Stg (Uncharacterized protein C6orf15 homolog) in Mus musculus

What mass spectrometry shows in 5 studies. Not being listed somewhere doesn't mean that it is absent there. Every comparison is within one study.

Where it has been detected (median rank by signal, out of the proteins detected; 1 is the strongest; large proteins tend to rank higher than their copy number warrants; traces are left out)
saliva: rank 580 of 2700 (1 study)
MII oocytes: rank 1100 of 5200 (2 studies, 970 to 1300)
late 1-cell embryo: rank 1600 of 5200 (2 studies, 1600 to 1700)
late 2-cell embryo: rank 2000 of 5200 (2 studies, 1800 to 2200)
brown adipose tissue: rank 2700 of 4700 (1 study)

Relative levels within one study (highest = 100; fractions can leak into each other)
MII oocytes 100, late 1-cell embryo 69, late 2-cell embryo 58, 4-cell embryo 51, down to blastocyst 18

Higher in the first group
interscapular brown adipose tissue of mice; high-fat diet vs normal chow diet: 1.3-fold (n=4)
oocytes isolated from mouse ovaries; postnatal day 10 vs day 5: quantified only in P10 (n=6)

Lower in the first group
cultured early preimplantation embryos of mice; untreated culture for 12 h vs 0 h: 2.8-fold (n=2)
late 1-cell embryos of B6D2F1 mice vs metaphase II oocytes of B6D2F1 mice; late 1-cell embryos vs MII oocytes: 2-fold (n=2)